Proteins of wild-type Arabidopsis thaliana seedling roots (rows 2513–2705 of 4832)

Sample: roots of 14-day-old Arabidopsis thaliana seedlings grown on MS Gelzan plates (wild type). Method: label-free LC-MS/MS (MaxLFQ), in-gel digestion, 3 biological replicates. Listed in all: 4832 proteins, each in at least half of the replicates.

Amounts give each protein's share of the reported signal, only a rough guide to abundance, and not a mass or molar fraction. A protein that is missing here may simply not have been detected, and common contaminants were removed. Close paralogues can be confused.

At3g62240 (Putative zinc-finger protein): 44 ppm; PSD3 (Phosphatidylserine decarboxylase proenzyme 3): 44 ppm; U2AF35A (Splicing factor U2af small subunit A): 44 ppm; CSN4 (COP9 signalosome complex subunit 4): 44 ppm; CPK21 (Calcium-dependent protein kinase 21): 44 ppm; GNA1 (Glucosamine 6-phosphate N-acetyltransferase): 44 ppm; DEM2 (DEFECTIVE EMBRYO AND MERISTEMS 2): 44 ppm; At4g30310 (FGGY carbohydrate kinase domain-containing protein): 44 ppm; STA1 (Protein STABILIZED1): 44 ppm; GGH1 (Gamma-glutamyl hydrolase 1): 44 ppm; PES (Pescadillo homolog): 44 ppm; GB210 (Nuclear pore complex protein GP210): 44 ppm; At5g25770 (Alpha/beta-Hydrolases superfamily protein): 44 ppm; At3g06530 (Uncharacterized protein At3g06530): 44 ppm; APL2 (Glucose-1-phosphate adenylyltransferase large subunit 2, chloroplastic): 44 ppm; PRA1B2 (PRA1 family protein B2): 44 ppm; PCP (PORCUPINE, Sm protein E1): 44 ppm; D14 (Strigolactone esterase D14): 44 ppm; SOT12 (Cytosolic sulfotransferase 12): 43 ppm; TOPP2 (Serine/threonine-protein phosphatase PP1 isozyme 2): 43 ppm; BETAA-AD (Beta-adaptin-like protein A): 43 ppm; At1g70570 (Anthranilate phosphoribosyltransferase): 43 ppm; CJD1 (Protein CHLOROPLAST J-LIKE DOMAIN 1, chloroplastic): 43 ppm; At5g20660 (Zn-dependent exopeptidases superfamily protein): 43 ppm; At1g78860 (EP1-like glycoprotein 4): 43 ppm; SAC8 (Phosphoinositide phosphatase SAC8): 43 ppm; At3g02740 (Peptidase A1 domain-containing protein): 43 ppm; PGAP1: 43 ppm.
CSD1 (Superoxide dismutase [Cu-Zn] 1): 43 ppm; At3g04480 (Diphthine--ammonia ligase): 43 ppm; PIP (Proline iminopeptidase): 43 ppm; At5g18800 (NADH dehydrogenase [ubiquinone] 1 alpha subcomplex subunit 8-B): 43 ppm; EPSPS (5-enolpyruvylshikimate-3-phosphate synthase): 43 ppm; GYRBM (DNA gyrase subunit B, mitochondrial): 43 ppm; RGLG4 (E3 ubiquitin-protein ligase RGLG4): 43 ppm; PEX11C (Peroxisomal membrane protein 11C): 43 ppm; DGK3 (Diacylglycerol kinase 3): 43 ppm; CLPP6 (ATP-dependent Clp protease proteolytic subunit 6, chloroplastic): 43 ppm; At3g46220 (E3 UFM1-protein ligase 1 homolog): 43 ppm; At2g28450 (Zinc finger CCCH domain-containing protein 24): 43 ppm; PDF2.2 (Defensin-like protein 2): 43 ppm; At1g63010 (SPX domain-containing membrane protein At1g63010): 43 ppm; PK3 (serine/threonine protein kinase 3): 43 ppm; At5g61510 (Probable quinone oxidoreductase): 43 ppm; COG6 (Conserved oligomeric Golgi complex subunit 6): 43 ppm; AMY3 (Alpha-amylase 3, chloroplastic): 43 ppm; SPK1 (Guanine nucleotide exchange factor SPIKE 1): 42 ppm; RPS17 (Small ribosomal subunit protein uS17c): 42 ppm; EXPA17 (Putative expansin-A17): 42 ppm; DJ1D (Protein DJ-1 homolog D): 42 ppm; At5g24840 (tRNA (guanine-N(7)-)-methyltransferase): 42 ppm; RPN13 (26S proteasome regulatory subunit RPN13): 42 ppm; PPOX2 (Protoporphyrinogen oxidase 2, chloroplastic/mitochondrial): 42 ppm; ACO4 (1-aminocyclopropane-1-carboxylate oxidase 4): 42 ppm; ECT3 (YTH domain-containing protein ECT3): 42 ppm; MAP1A (Methionine aminopeptidase 1A): 42 ppm.
SEC10a (Exocyst complex component SEC10a): 42 ppm; UGT71C4 (Flavonol 3-O-glucosyltransferase UGT71C4): 42 ppm; PUX7 (Plant UBX domain-containing protein 7): 42 ppm; TYW1 (S-adenosyl-L-methionine-dependent tRNA 4-demethylwyosine synthase): 42 ppm; At2g40600 (Appr-1-p processing enzyme family protein): 42 ppm; CWINV3 (Beta-fructofuranosidase, insoluble isoenzyme CWINV3): 42 ppm; THI1 (Thiamine thiazole synthase, chloroplastic): 42 ppm; SDH5 (Succinate dehydrogenase subunit 5, mitochondrial): 42 ppm; SNF4 (Sucrose nonfermenting 4-like protein): 42 ppm; At2g25830 (Probable transcriptional regulatory protein At2g25830): 42 ppm; CYS4 (Cysteine proteinase inhibitor 4): 42 ppm; VHA-a1 (V-type proton ATPase subunit a1): 42 ppm; ELD1 (Glycosyltransferase-like KOBITO 1): 42 ppm; At3g26760 (Alcohol dehydrogenase-like protein): 42 ppm; RRC1 (Protein RRC1): 42 ppm; At1g05150 (Uncharacterized TPR repeat-containing protein At1g05150): 42 ppm; TIC32 (Short-chain dehydrogenase TIC 32, chloroplastic): 42 ppm; RABA1C (Ras-related protein RABA1c): 42 ppm; TOM2AH1 (Tetraspanin-20): 42 ppm; PMD2 (Peroxisomal and mitochondrial division factor 2): 41 ppm; STY46 (Serine/threonine-protein kinase STY46): 41 ppm; AIG2B (Protein AIG2 B): 41 ppm; SBP2 (Selenium-binding protein 2): 41 ppm; At1g48090 (Calcium-dependent lipid-binding family protein): 41 ppm; At4g03200 (Uncharacterized protein At4g03200): 41 ppm; SBE2.1 (1,4-alpha-glucan-branching enzyme 2-1, chloroplastic/amyloplastic): 41 ppm; LHCB5 (Chlorophyll a-b binding protein CP26, chloroplastic): 41 ppm; At4g31790 (Probable diphthine methyl ester synthase): 41 ppm.
RTNLB8 (Reticulon-like protein B8): 41 ppm; SAE2 (SUMO-activating enzyme subunit 2): 41 ppm; At1g06640 (1-aminocyclopropane-1-carboxylate oxidase homolog 2): 41 ppm; MEB1 (Membrane protein of ER body 1): 41 ppm; At2g18360 (Alpha/beta-Hydrolases superfamily protein): 41 ppm; GRP23 (Pentatricopeptide repeat-containing protein At1g10270): 41 ppm; At1g07990 (Uncharacterized protein At1g07990): 41 ppm; ASP4 (Aspartate aminotransferase, cytoplasmic isozyme 2): 41 ppm; XTH18 (Probable xyloglucan endotransglucosylase/hydrolase protein 18): 41 ppm; GRDP1 (Glycine-rich domain-containing protein 1): 41 ppm; PAI2 (N-(5'-phosphoribosyl)anthranilate isomerase 2, chloroplastic): 41 ppm; ECA2 (Calcium-transporting ATPase 2, endoplasmic reticulum-type): 41 ppm; At3g16190 (Probable inactive nicotinamidase At3g16190): 41 ppm; PVA42 (Vesicle-associated protein 4-2): 41 ppm; MRF1 (MA3 DOMAIN-CONTAINING TRANSLATION REGULATORY FACTOR 1): 41 ppm; DPL1 (Sphingosine-1-phosphate lyase): 41 ppm; IMB4 (importin-beta 4): 41 ppm; P4H4 (Probable prolyl 4-hydroxylase 4): 41 ppm; EDD1 (Glycine--tRNA ligase, chloroplastic/mitochondrial 2): 41 ppm; KIN7O (Kinesin-like protein KIN-7O): 41 ppm; SOT17 (Cytosolic sulfotransferase 17): 41 ppm; PMP22 (Peroxisomal membrane protein PMP22): 41 ppm; PHYB (Phytochrome B): 41 ppm; AATP1 (ADP,ATP carrier protein 1, chloroplastic): 41 ppm; At1g53645 (Uncharacterized protein At1g53645): 41 ppm; AAC42: 41 ppm; ENT1 (Equilibrative nucleotide transporter 1): 41 ppm; STY8 (Serine/threonine-protein kinase STY8): 41 ppm.
YKT61 (VAMP-like protein YKT61): 41 ppm; SCAMP4 (Secretory carrier-associated membrane protein 4): 41 ppm; SURF1 (Surfeit locus protein 1): 41 ppm; ABCG6 (ABC transporter G family member 6): 41 ppm; AHA11 (ATPase 11, plasma membrane-type): 41 ppm; ACLA-2 (ATP-citrate synthase alpha chain protein 2): 41 ppm; GSTU7 (Glutathione S-transferase U7): 41 ppm; BHP (Serine/threonine-protein kinase 12): 41 ppm; RPL10AC (Large ribosomal subunit protein uL1x): 41 ppm; ABCC2 (ABC transporter C family member 2): 41 ppm; At4g29120 (Probable 3-hydroxyisobutyrate dehydrogenase-like 1, mitochondrial): 41 ppm; At2g04520 (Eukaryotic translation initiation factor 4C): 41 ppm; LEC (Lectin-like protein LEC): 40 ppm; DAD1 (Dolichyl-diphosphooligosaccharide--protein glycosyltransferase subunit DAD1): 40 ppm; OVA3 (Glutamate--tRNA ligase, chloroplastic/mitochondrial): 40 ppm; RS31 (Serine/arginine-rich splicing factor RS31): 40 ppm; FGT1 (Protein FORGETTER 1): 40 ppm; PGDH2 (D-3-phosphoglycerate dehydrogenase 2, chloroplastic): 40 ppm; PICC (PAMP-INDUCED COILED COIL): 40 ppm; At4g20820 (Berberine bridge enzyme-like 18): 40 ppm; HOP2 (Hsp70-Hsp90 organizing protein 2): 40 ppm; GSTU1 (Glutathione S-transferase U1): 40 ppm; SCL5 (Scarecrow-like protein 5): 40 ppm; UEV1B (Ubiquitin-conjugating enzyme E2 variant 1B): 40 ppm; NDB1 (External alternative NAD(P)H-ubiquinone oxidoreductase B1, mitochondrial): 40 ppm; NRPA2 (DNA-directed RNA polymerase I subunit 2): 40 ppm; TAAC (Thylakoid ADP,ATP carrier protein, chloroplastic): 40 ppm; UBC35 (Ubiquitin-conjugating enzyme E2 35): 40 ppm.
RE (Protein RETICULATA, chloroplastic): 40 ppm; VPS33 (Vacuolar protein-sorting-associated protein 33 homolog): 40 ppm; ARAC5 (Rac-like GTP-binding protein ARAC5): 40 ppm; AHASS2 (Acetolactate synthase small subunit 2, chloroplastic): 40 ppm; At1g30720 (Berberine bridge enzyme-like 10): 40 ppm; At1g16700 (NADH dehydrogenase [ubiquinone] iron-sulfur protein 8-B, mitochondrial): 40 ppm; NUA (Nuclear-pore anchor): 40 ppm; MO1 (Monooxygenase 1): 40 ppm; ALA2 (Phospholipid-transporting ATPase 2): 40 ppm; WHY2 (Single-stranded DNA-binding protein WHY2, mitochondrial): 40 ppm; TPR4 (Topless-related protein 4): 40 ppm; ARGAH1 (Arginase 1, mitochondrial): 40 ppm; At2g47540 (Pollen Ole e 1 allergen and extensin family protein): 40 ppm; At3g20790 (NAD(P)-binding Rossmann-fold superfamily protein): 40 ppm; GLCNAC1PUT2 (UDP-N-acetylglucosamine diphosphorylase 2): 39 ppm; At1g23440 ((thale cress) hypothetical protein): 39 ppm; GAUT9 (Probable galacturonosyltransferase 9): 39 ppm; At5g22480 (Zinc finger ZPR1-type domain-containing protein): 39 ppm; AtTRM7a (tRNA methyltransferase 7, UPPRESSOR OF CSB3 9): 39 ppm; ECH (Golgi apparatus membrane protein-like protein ECHIDNA): 39 ppm; RH5 (DEAD-box ATP-dependent RNA helicase 5): 39 ppm; THO2 (THO complex subunit 2): 39 ppm; UGT74F2 (UDP-glycosyltransferase 74F2): 39 ppm; GPC1 (Glycerophosphocholine acyltransferase 1): 39 ppm; DIR7 (Dirigent protein 7): 39 ppm; WHY3 (Single-stranded DNA-binding protein WHY3, chloroplastic): 39 ppm; RH28 (DEAD-box ATP-dependent RNA helicase 28): 39 ppm; UBP1B (Oligouridylate-binding protein 1B): 39 ppm.
FKBP20-1 (Peptidyl-prolyl cis-trans isomerase FKBP20-1): 39 ppm; GB1 (Guanine nucleotide-binding protein subunit beta): 39 ppm; CYP72A7 (cytochrome P450, family 72, subfamily A, polypeptide 7): 39 ppm; At3g01980 (NAD(P)-binding Rossmann-fold superfamily protein): 39 ppm; TPK1 (Thiamine pyrophosphokinase 1): 39 ppm; PBC2 (Proteasome subunit beta type-3-B): 39 ppm, detected in 2 of 3; At3g23620 (Ribosome production factor 2 homolog): 39 ppm; SS4 (Probable starch synthase 4, chloroplastic/amyloplastic): 39 ppm; BT1 (Adenine nucleotide transporter BT1, chloroplastic/mitochondrial): 39 ppm; NAA25 (N-terminal acetyltransferase B complex auxiliary subunit NAA25): 39 ppm; HMA4 (Putative cadmium/zinc-transporting ATPase HMA4): 39 ppm; RABG3B (Ras-related protein RABG3b): 39 ppm; SRFR1 (Suppressor of RPS4-RLD 1): 39 ppm; EIF4G (Eukaryotic translation initiation factor 4G): 39 ppm; At5g04885 (Uncharacterized protein At5g04885): 39 ppm; BIA1 (BAHD acyltransferase BIA1): 39 ppm; RNS2 (Ribonuclease 2): 39 ppm; BIO2 (Biotin synthase, mitochondrial): 39 ppm; AtTIM21L-1 (AtTim21-like 1): 39 ppm; FLA2 (Fasciclin-like arabinogalactan protein 2): 39 ppm; TRAPPC2: 39 ppm; At4g08350 (Putative transcription elongation factor SPT5 homolog 1): 39 ppm; CSLD3 (Cellulose synthase-like protein D3): 39 ppm; CHR17 (ISWI chromatin-remodeling complex ATPase CHR17): 39 ppm; DHNAT1 (1,4-dihydroxy-2-naphthoyl-CoA thioesterase 1): 39 ppm.